Protein composition of date palm leaves under a simulated winter climate (rows 1–240 of 2880)

Young date palm (Phoenix dactylifera) plants were grown in climate chambers that simulate the winter climate of Saudi Arabia, with noon temperatures near 25 °C and a shorter photoperiod than summer, and were kept well watered. Whole leaf protein extracts were digested with trypsin and quantified by label-free LC-MS/MS against a date palm protein database.

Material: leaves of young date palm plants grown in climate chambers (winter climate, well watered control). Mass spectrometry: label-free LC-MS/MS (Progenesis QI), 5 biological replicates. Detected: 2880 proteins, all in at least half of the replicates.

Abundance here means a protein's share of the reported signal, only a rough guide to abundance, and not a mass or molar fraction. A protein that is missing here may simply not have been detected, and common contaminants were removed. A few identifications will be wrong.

1. YP_003540939.1, ribulose-1,5-bisphosphate carboxylase/oxygenase large subunit (chloroplast)  31%
2. XP_008785539.1, ribulose bisphosphate carboxylase/oxygenase activase 2, chloroplastic isoform X1  2.6%
3. YP_003540927.1, photosystem II 44 kDa apoprotein (chloroplast)  2%
4. atpB, ATP synthase subunit beta, chloroplastic  1.9%
5. XP_008801824.1, carbonic anhydrase, chloroplastic isoform X2  1.8%
6. XP_008797838.1, ribulose bisphosphate carboxylase small chain, chloroplastic-like  1.7%
7. YP_003540926.1, photosystem II D2 protein (chloroplast)  1.5%
8. XP_008800919.1, oxygen-evolving enhancer protein 1, chloroplastic  1.5%
9. YP_003540916.1, ATP synthase CF1 alpha chain (chloroplast)  1.4%
10. XP_008809743.1, oxygen-evolving enhancer protein 2, chloroplastic-like  1.4%
11. YP_003540957.1, photosystem II p680 chlorophyll A apoprotein (chloroplast)  1.3%
12. XP_008799686.1, 2-Cys peroxiredoxin BAS1, chloroplastic  1.1%
13. XP_008802683.1, photosystem I reaction center subunit II, chloroplastic-like  0.94%
14. XP_008797069.1, glyceraldehyde-3-phosphate dehydrogenase A, chloroplastic  0.93%
15. XP_008783815.1, chlorophyll a-b binding protein 4, chloroplastic-like  0.91%
16. YP_003540911.1, photosystem II Q(b) protein (D1) (chloroplast)  0.91%
17. XP_008813030.1, transketolase, chloroplastic  0.83%
18. XP_008810278.1, serine hydroxymethyltransferase, mitochondrial  0.83%
19. XP_008800353.1, chlorophyll a-b binding protein CP29.1, chloroplastic-like  0.82%
20. XP_008804387.1, peroxiredoxin-2E-1, chloroplastic  0.81%
21. XP_008787302.1, linoleate 13S-lipoxygenase 2-1, chloroplastic-like  0.76%
22. XP_008810536.1, chlorophyll a-b binding protein 5, chloroplastic  0.75%
23. XP_008788385.1, ferredoxin--NADP reductase, leaf isozyme, chloroplastic  0.69%
24. XP_008784387.1, chlorophyll a-b binding protein of LHCII type 1-like  0.68%
25. XP_008787570.1, aminomethyltransferase, mitochondrial  0.67%
26. XP_008805513.1, chlorophyll a-b binding protein 8, chloroplastic  0.63%
27. XP_008799183.1, ferredoxin-like  0.61%
28. XP_008807305.1, chlorophyll a-b binding protein 6, chloroplastic  0.54%
29. XP_008784213.1, fructose-bisphosphate aldolase, chloroplastic-like  0.53%
30. XP_008800689.1, chlorophyll a-b binding protein of LHCII type 1  0.53%
31. YP_003540930.1, photosystem I P700 chlorophyll A apoprotein A2 (chloroplast)  0.52%
32. XP_008783427.1, photosystem II 22 kDa protein, chloroplastic  0.43%
33. XP_008808478.1, photosystem I reaction center subunit N, chloroplastic isoform X1  0.42%
34. XP_008812510.1, serine--glyoxylate aminotransferase  0.42%
35. XP_008777022.1, photosystem I reaction center subunit IV, chloroplastic-like  0.41%
36. YP_003540944.1, cytochrome F (chloroplast)  0.38%
37. XP_008801828.1, 2-methylene-furan-3-one reductase  0.38%
38. XP_008808974.1, chlorophyll a-b binding protein CP26, chloroplastic-like  0.38%
39. XP_008812466.1, glutamine synthetase nodule isozyme  0.37%
40. XP_008787375.1, photosystem I reaction center subunit III, chloroplastic, partial  0.35%
41. YP_003540931.1, photosystem I P700 chlorophyll A apoprotein A1 (chloroplast)  0.35%
42. XP_008781507.1, fructose-bisphosphate aldolase, chloroplastic  0.34%
43. XP_008799078.1, photosystem II 10 kDa polypeptide, chloroplastic-like  0.33%
44. XP_008790804.1, chlorophyll a-b binding protein CP24 10A, chloroplastic-like  0.31%
45. XP_008784308.1, germin-like protein 8-14  0.31%
46. XP_008781977.1, chlorophyll a-b binding protein CP26, chloroplastic-like  0.3%
47. XP_008786670.1, glyceraldehyde-3-phosphate dehydrogenase B, chloroplastic  0.29%
48. XP_008785941.1, extracellular ribonuclease LE-like isoform X1  0.28%
49. XP_008792217.1, LOW QUALITY PROTEIN: stromal 70 kDa heat shock-related protein, chloroplastic-like  0.28%
50. XP_008777573.1, chloroplast stem-loop binding protein of 41 kDa b, chloroplastic  0.27%
51. XP_008809318.1, chlorophyll a-b binding protein CP24 10A, chloroplastic-like  0.26%
52. XP_008812856.2, cytochrome b6-f complex iron-sulfur subunit, chloroplastic isoform X1  0.24%
53. XP_008778766.1, non-specific lipid-transfer protein 1-like  0.23%
54. XP_008786111.1, phosphoglycerate kinase, cytosolic-like  0.22%
55. XP_008807113.1, ribulose bisphosphate carboxylase small chain, chloroplastic-like  0.22%
56. XP_008787823.1, peroxisomal (S)-2-hydroxy-acid oxidase GLO5 isoform X1  0.22%
57. YP_003540948.1, cytochrome b559 alpha chain (chloroplast)  0.21%
58. XP_008794352.1, leucine aminopeptidase 2, chloroplastic-like  0.21%
59. YP_003540961.1, cytochrome b6 (chloroplast)  0.21%
60. XP_008792839.1, 20 kDa chaperonin, chloroplastic-like  0.2%
61. XP_008782993.1, fructose-bisphosphate aldolase, cytoplasmic isozyme 1  0.2%
62. XP_008793536.1, oxygen-evolving enhancer protein 2, chloroplastic-like  0.2%
63. XP_008786967.1, ATP-dependent zinc metalloprotease FTSH 2, chloroplastic  0.2%
64. XP_008803394.1, peroxiredoxin Q, chloroplastic-like  0.19%
65. XP_008778781.1, peptidyl-prolyl cis-trans isomerase-like, partial  0.19%
66. XP_008801233.1, monodehydroascorbate reductase-like  0.19%
67. YP_005090378.1, ATP synthase F0 subunit 1 (mitochondrion)  0.19%
68. XP_008804801.1, UTP--glucose-1-phosphate uridylyltransferase  0.19%
69. XP_008797766.1, glycine dehydrogenase (decarboxylating), mitochondrial-like  0.18%
70. XP_008812082.1, ATP-dependent zinc metalloprotease FTSH 1, chloroplastic-like  0.18%
71. YP_003540984.1, photosystem I iron-sulfur center subunit VII (chloroplast)  0.17%
72. XP_008790965.1, chloroplast stem-loop binding protein of 41 kDa a, chloroplastic  0.17%
73. XP_008776486.1, ubiquitin-NEDD8-like protein RUB2  0.17%
74. XP_008796549.1, photosystem I reaction center subunit V, chloroplastic-like  0.16%
75. XP_008792380.1, L-ascorbate peroxidase, cytosolic-like  0.16%
76. XP_008799420.1, peptidyl-prolyl cis-trans isomerase  0.16%
77. XP_008802957.1, thylakoid lumenal 29 kDa protein, chloroplastic isoform X1  0.15%
78. XP_008800455.1, peroxiredoxin Q, chloroplastic-like  0.15%
79. XP_008811739.1, elongation factor TuA, chloroplastic-like  0.15%
80. XP_008784801.1, aspartate aminotransferase, chloroplastic-like  0.15%
81. XP_008808050.1, glycine dehydrogenase (decarboxylating), mitochondrial-like  0.15%
82. XP_008793745.1, oxygen-evolving enhancer protein 3-1, chloroplastic-like  0.15%
83. XP_008800764.1, 14-3-3-like protein  0.15%
84. XP_008802866.1, catalase isozyme 1  0.15%
85. XP_008785431.1, sedoheptulose-1,7-bisphosphatase, chloroplastic  0.14%
86. XP_008782048.1, calcium sensing receptor, chloroplastic  0.14%
87. XP_008807177.1, thiosulfate/3-mercaptopyruvate sulfurtransferase 1, mitochondrial-like  0.14%
88. XP_017696093.1, peroxisomal (S)-2-hydroxy-acid oxidase-like  0.14%
89. XP_008784823.1, CSC1-like protein ERD4  0.13%
90. XP_017701012.1, LOW QUALITY PROTEIN: presequence protease 1, chloroplastic/mitochondrial-like  0.13%
91. XP_008813151.1, ruBisCO large subunit-binding protein subunit beta, chloroplastic-like isoform X1  0.13%
92. XP_008787424.1, puromycin-sensitive aminopeptidase isoform X1  0.13%
93. XP_008811337.1, fructose-1,6-bisphosphatase, chloroplastic  0.13%
94. XP_008788682.1, glycine cleavage system H protein 3, mitochondrial  0.13%
95. XP_008785202.1, succinyl-CoA ligase  0.13%
96. XP_017700332.1, protein plastid transcriptionally active 16, chloroplastic isoform X6  0.13%
97. XP_008783795.1, protoporphyrinogen oxidase, mitochondrial isoform X1  0.12%
98. XP_008801056.1, ATP synthase subunit delta, chloroplastic-like  0.12%
99. XP_008788584.1, phosphoribulokinase, chloroplastic  0.12%
100. XP_008776889.1, phosphoglycerate kinase, cytosolic-like  0.12%
101. XP_008787446.1, malate dehydrogenase  0.12%
102. XP_008798491.2, probable ribose-5-phosphate isomerase 3, chloroplastic  0.12%
103. XP_008783830.1, rhodanese-like domain-containing protein 4, chloroplastic  0.11%
104. XP_008791594.1, LOW QUALITY PROTEIN: malate dehydrogenase  0.11%
105. XP_008797077.1, 28 kDa ribonucleoprotein, chloroplastic-like  0.11%
106. XP_008806764.1, chlorophyll a-b binding protein 13, chloroplastic-like  0.1%
107. XP_008804718.1, photosystem II 10 kDa polypeptide, chloroplastic-like  0.1%
108. XP_008801952.1, carotenoid 9,10(9',10')-cleavage dioxygenase  0.099%
109. XP_008796790.1, ATP synthase subunit b', chloroplastic  0.095%
110. XP_008784548.2, LOW QUALITY PROTEIN: beta-xylosidase/alpha-L-arabinofuranosidase 2-like  0.093%
111. XP_008793049.1, photosystem I reaction center subunit VI, chloroplastic  0.092%
112. XP_008787342.2, ruBisCO large subunit-binding protein subunit alpha, chloroplastic-like isoform X2  0.091%
113. XP_008805305.1, chlorophyll a-b binding protein 7, chloroplastic-like  0.089%
114. XP_008781996.1, aldehyde dehydrogenase family 2 member B7, mitochondrial  0.089%
115. XP_008806894.1, protease Do-like 1, chloroplastic  0.088%
116. XP_008779090.1, superoxide dismutase  0.088%
117. XP_008780926.1, probable inactive linolenate hydroperoxide lyase  0.086%
118. XP_008805616.1, phospholipase D alpha 1-like  0.085%
119. XP_008784609.1, uncharacterized protein At5g02240-like isoform X1  0.085%
120. YP_003540917.1, ATP synthase CF0 B chain subunit I (chloroplast)  0.084%
121. XP_017696094.1, peroxisomal (S)-2-hydroxy-acid oxidase GLO1-like  0.084%
122. XP_008778446.1, ACT domain-containing protein DS12, chloroplastic  0.082%
123. XP_008775192.1, fructose-bisphosphate aldolase cytoplasmic isozyme-like  0.082%
124. XP_008809216.1, phosphoribulokinase, chloroplastic-like  0.081%
125. XP_008805887.1, malate dehydrogenase, mitochondrial-like  0.081%
126. XP_008813527.1, perakine reductase-like  0.081%
127. XP_008781435.1, abscisic stress-ripening protein 2-like  0.081%
128. XP_008800135.1, photosystem II repair protein PSB27-H1, chloroplastic  0.081%
129. XP_008783732.1, uncharacterized protein LOC103702876  0.079%
130. XP_008786908.1, protein RETICULATA-RELATED 4, chloroplastic-like  0.079%
131. XP_008798953.1, proliferating cell nuclear antigen  0.079%
132. XP_008786904.1, 2-isopropylmalate synthase A-like  0.078%
133. XP_008805143.1, uncharacterized protein LOC103718212  0.078%
134. XP_008801892.1, uncharacterized GTP-binding protein YjiA-like  0.078%
135. XP_008813762.1, phosphoenolpyruvate carboxylase 2-like  0.076%
136. XP_008776621.1, lactoylglutathione lyase  0.075%
137. XP_008806153.1, plastocyanin  0.074%
138. YP_003540962.1, cytochrome b6-f complex subunit IV (chloroplast)  0.074%
139. XP_008797055.1, UPF0603 protein Os05g0401100, chloroplastic  0.074%
140. XP_008776400.1, uncharacterized protein LOC103696520  0.071%
141. XP_008808406.1, probable L-ascorbate peroxidase 4  0.07%
142. XP_008783659.1, leukotriene A-4 hydrolase homolog  0.069%
143. XP_008791691.1, elongation factor G-2, chloroplastic-like  0.069%
144. XP_008801468.1, putative lactoylglutathione lyase  0.069%
145. XP_008789316.1, LOW QUALITY PROTEIN: peroxiredoxin-2C-like  0.068%
146. XP_008813258.1, protein TIC 62, chloroplastic  0.068%
147. XP_008812961.1, dihydrolipoyl dehydrogenase, mitochondrial-like  0.067%
148. XP_008799965.1, stromal 70 kDa heat shock-related protein, chloroplastic  0.067%
149. XP_008799964.1, glyceraldehyde-3-phosphate dehydrogenase 3, cytosolic  0.067%
150. XP_008783474.1, glucose-6-phosphate isomerase, cytosolic  0.066%
151. XP_008797634.1, protein CURVATURE THYLAKOID 1B, chloroplastic  0.066%
152. XP_008782642.1, superoxide dismutase  0.066%
153. XP_008809424.1, glycerate dehydrogenase  0.065%
154. XP_008783370.1, mitochondrial carnitine/acylcarnitine carrier-like protein  0.065%
155. XP_008803349.1, ferredoxin-dependent glutamate synthase, chloroplastic  0.065%
156. XP_008798388.1, uncharacterized protein LOC103713288  0.064%
157. XP_008777205.1, ATP synthase gamma chain 1, chloroplastic-like  0.064%
158. XP_008780412.1, ribulose-phosphate 3-epimerase, chloroplastic isoform X1  0.064%
159. XP_008801504.1, glyoxylate/succinic semialdehyde reductase 1  0.062%
160. XP_008788636.1, triosephosphate isomerase, chloroplastic  0.062%
161. XP_008796668.1, oryzain alpha chain-like  0.062%
162. XP_008779509.1, alpha-terpineol synthase, chloroplastic-like, partial  0.062%
163. XP_008813418.1, annexin D4-like  0.061%
164. XP_008776530.1, isopentenyl-diphosphate Delta-isomerase I-like  0.061%
165. XP_008776234.1, uncharacterized protein At5g48480  0.061%
166. XP_008782850.1, probable plastid-lipid-associated protein 13, chloroplastic isoform X1  0.061%
167. XP_008789746.1, glutamate--glyoxylate aminotransferase 2 isoform X1  0.06%
168. XP_008789558.1, ruBisCO large subunit-binding protein subunit alpha-like  0.06%
169. XP_008791045.1, ATP-dependent Clp protease ATP-binding subunit ClpA homolog CD4B, chloroplastic  0.059%
170. XP_008776183.1, glutathione S-transferase zeta class-like isoform X1  0.059%
171. XP_008810248.1, ribosome-recycling factor, chloroplastic isoform X1  0.058%
172. XP_008802725.1, triosephosphate isomerase, cytosolic  0.058%
173. XP_008800761.1, protein CURVATURE THYLAKOID 1A, chloroplastic-like  0.058%
174. XP_017699830.1, enolase 2, partial  0.058%
175. XP_008805377.1, uncharacterized protein LOC103718368  0.058%
176. XP_008811589.1, D-glycerate 3-kinase, chloroplastic  0.057%
177. XP_008785687.1, glycine-rich RNA-binding protein GRP2A-like  0.057%
178. XP_008782851.1, heme-binding protein 2  0.057%
179. XP_008779349.1, glutamine synthetase leaf isozyme, chloroplastic-like, partial  0.057%
180. XP_008802281.1, 2-methyl-6-phytyl-1,4-hydroquinone methyltransferase 1, chloroplastic  0.057%
181. XP_008777191.1, naringenin,2-oxoglutarate 3-dioxygenase-like  0.057%
182. XP_008776867.1, ADP-ribosylation factor 2  0.056%
183. XP_008780182.1, probable plastid-lipid-associated protein 2, chloroplastic, partial  0.056%
184. XP_008775662.1, lactoylglutathione lyase  0.056%
185. XP_008786632.1, germin-like protein 8-14  0.056%
186. XP_008792515.1, zeaxanthin epoxidase, chloroplastic  0.055%
187. XP_008806161.2, peroxidase 64-like  0.055%
188. XP_008807150.1, glycerate dehydrogenase-like isoform X2  0.055%
189. XP_008791858.1, glutamate decarboxylase 4-like  0.055%
190. XP_008799160.1, 4-hydroxy-3-methylbut-2-enyl diphosphate reductase, chloroplastic-like  0.054%
191. XP_008791367.1, probable ATP synthase 24 kDa subunit, mitochondrial  0.054%
192. XP_008789427.1, probable plastid-lipid-associated protein 6, chloroplastic  0.054%
193. XP_008790218.1, protein disulfide-isomerase-like  0.053%
194. XP_008785605.1, uncharacterized protein At5g02240  0.053%
195. XP_017701929.1, LOW QUALITY PROTEIN: protein TolB-like  0.053%
196. XP_008794922.1, peptide methionine sulfoxide reductase A4, chloroplastic-like  0.052%
197. XP_008800325.1, aspartic proteinase-like  0.052%
198. XP_008811291.1, LOW QUALITY PROTEIN: photosystem II stability/assembly factor HCF136, chloroplastic-like  0.052%
199. XP_008787749.1, soluble inorganic pyrophosphatase 6, chloroplastic-like  0.052%
200. XP_008813666.1, glutathione S-transferase F10-like  0.051%
201. XP_008796729.1, thylakoid lumenal 17.4 kDa protein, chloroplastic  0.05%
202. XP_008778106.1, probable pyridoxal 5'-phosphate synthase subunit PDX1.1  0.049%
203. XP_008782902.1, 20 kDa chaperonin, chloroplastic-like isoform X1  0.049%
204. XP_008810324.1, protein GrpE-like, partial  0.049%
205. XP_008801231.1, flagellar radial spoke protein 5  0.049%
206. XP_008808926.1, aminopeptidase M1-like  0.048%
207. XP_008782021.1, aspartyl protease AED3-like  0.048%
208. XP_008796727.1, luminal-binding protein 5  0.048%
209. XP_008809782.1, sorbitol dehydrogenase-like  0.048%
210. XP_008800089.1, probable plastid-lipid-associated protein 3, chloroplastic isoform X1  0.048%
211. XP_008794329.1, temperature-induced lipocalin-1  0.047%
212. XP_008786067.1, 60S ribosomal protein L4  0.047%
213. XP_008783366.1, ferredoxin-like  0.047%
214. XP_008795234.1, thioredoxin M-type, chloroplastic-like  0.046%
215. XP_008803786.1, probable cytosolic oligopeptidase A  0.046%
216. XP_008811143.1, heat shock protein 81-1-like  0.046%
217. XP_008776918.1, leucoanthocyanidin dioxygenase-like  0.046%
218. XP_008811092.1, DNA-damage-repair/toleration protein DRT102  0.046%
219. XP_008788435.1, synaptotagmin-2-like isoform X1  0.045%
220. XP_008805239.1, protein tas  0.045%
221. XP_008793446.1, MAR-binding filament-like protein 1 isoform X1  0.045%
222. XP_008775339.1, probable phospholipid hydroperoxide glutathione peroxidase  0.044%
223. XP_008775070.1, sedoheptulose-1,7-bisphosphatase, chloroplastic-like  0.044%
224. XP_008804176.1, phosphoglycolate phosphatase 1B, chloroplastic-like  0.044%
225. XP_008781594.1, probable L-ascorbate peroxidase 6, chloroplastic isoform X2  0.044%
226. XP_008807336.1, 4-hydroxy-3-methylbut-2-en-1-yl diphosphate synthase (ferredoxin), chloroplastic  0.044%
227. XP_008794744.1, probable galactinol--sucrose galactosyltransferase 2  0.044%
228. XP_008807813.1, protein TIC110, chloroplastic-like  0.043%
229. XP_008800744.1, cysteine synthase-like  0.043%
230. XP_008799414.1, triosephosphate isomerase, chloroplastic-like  0.043%
231. XP_008794469.1, photosystem I reaction center subunit psaK, chloroplastic  0.043%
232. YP_003540937.1, ATP synthase CF1 epsilon chain (chloroplast)  0.043%
233. XP_008809438.1, probable aquaporin PIP2-6  0.043%
234. XP_008787944.1, ATP synthase subunit O, mitochondrial  0.043%
235. XP_008792748.1, LOW QUALITY PROTEIN: chaperone protein ClpB3, chloroplastic  0.043%
236. XP_008808769.1, CBS domain-containing protein CBSX3, mitochondrial  0.043%
237. XP_008779043.2, annexin D3-like  0.042%
238. XP_008781183.1, 30S ribosomal protein S1, chloroplastic  0.042%
239. XP_008784360.1, 40S ribosomal protein SA-like  0.042%
240. XP_017700328.1, furostanol glycoside 26-O-beta-glucosidase-like isoform X3  0.042%

Rubisco large subunit leads the list by far, followed by Rubisco activase, photosystem core proteins, ATP synthase, carbonic anhydrase, the Rubisco small subunit and many light-harvesting chlorophyll a-b binding proteins, as expected for green leaf tissue. Photorespiratory enzymes such as mitochondrial serine hydroxymethyltransferase, aminomethyltransferase and serine-glyoxylate aminotransferase also rank highly. Values are each protein's share of the total protein signal, not absolute amounts.